## Fstl4 – Follistatin-like 4, Rattus norvegicus

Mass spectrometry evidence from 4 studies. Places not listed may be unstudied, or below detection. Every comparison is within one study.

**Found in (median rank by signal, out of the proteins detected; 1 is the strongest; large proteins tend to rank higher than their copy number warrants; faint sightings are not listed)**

- neurointermediate lobe of pituitary: #600 of 7400 (2 studies, 390 to 800)
- INS-1E cells: #3400 of 10000 (1 study)

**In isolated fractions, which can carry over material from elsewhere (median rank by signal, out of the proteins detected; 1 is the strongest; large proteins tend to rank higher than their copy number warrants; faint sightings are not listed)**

- INS-1E cells, nucleus: #1500 of 9300 (1 study)
- INS-1E cells, membranes: #2600 of 9300 (1 study)

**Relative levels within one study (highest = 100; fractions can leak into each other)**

- fractions of INS-1E cells: nucleus 100, membranes 33, whole 24, cytoplasm 3

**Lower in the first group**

- palmitate 0.4 mM (24 h) vs untreated, in rat INS-1E insulinoma cells: 1.8× (n=2)

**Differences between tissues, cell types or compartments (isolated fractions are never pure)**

- cytoplasm vs total lysate, in Rattus norvegicus INS-1E cells: 14× lower (n=3)
- nucleus vs total lysate, in Rattus norvegicus INS-1E cells: 3.9× higher (n=3)